**Neprilysin-like 18 (Nepl18) in Drosophila melanogaster**

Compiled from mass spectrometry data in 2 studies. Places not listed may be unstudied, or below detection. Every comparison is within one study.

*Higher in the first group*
- salm knockdown vs wild type [indirect flight muscles of adult Drosophila melanogaster]: 1.9x (n=2)
- Lsp2 knockdown vs control [Drosophila melanogaster prepupae]: 2.3x (n=6)

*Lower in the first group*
- Lsp2 RNAi vs lacZ RNAi control [adult female Drosophila melanogaster at day 4]: 1.6x (n=6)